Title: TG 20:4_33:2

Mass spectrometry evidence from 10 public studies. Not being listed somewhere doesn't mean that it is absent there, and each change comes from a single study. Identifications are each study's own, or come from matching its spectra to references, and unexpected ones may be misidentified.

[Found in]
blood plasma (Homo sapiens); 4 studies
umbilical cord blood plasma (Homo sapiens); 1 study
feces (Homo sapiens); 1 study
A549 cells (Homo sapiens); 1 study
liver (Mus musculus); 1 study
liver (Rattus norvegicus); 1 study

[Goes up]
TLR2 ligand (48 h) vs no ligand, both preloaded with acetylated LDL [bone marrow-derived macrophages from male C57BL/6J mice]: 1.9x (n=4)
TLR3 ligand (48 h) vs no ligand, both preloaded with acetylated LDL [bone marrow-derived macrophages from male C57BL/6J mice]: 4.6x (n=4)
TLR4 ligand (48 h) vs no ligand, both preloaded with acetylated LDL [bone marrow-derived macrophages from male C57BL/6J mice]: 7.2x (n=4)
TLR7 ligand (48 h) vs no ligand, both preloaded with acetylated LDL [bone marrow-derived macrophages from male C57BL/6J mice]: 7.8x (n=4)
TLR9 ligand (48 h) vs no ligand, both preloaded with acetylated LDL [bone marrow-derived macrophages from male C57BL/6J mice]: 1.8x (n=4)

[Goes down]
chronic 10% CCl4 vs olive oil control [liver of adult male mice]: 2.9x (n=6)
acute 5% CCl4 vs olive oil control [liver of adult male mice]: 1.6x (n=6)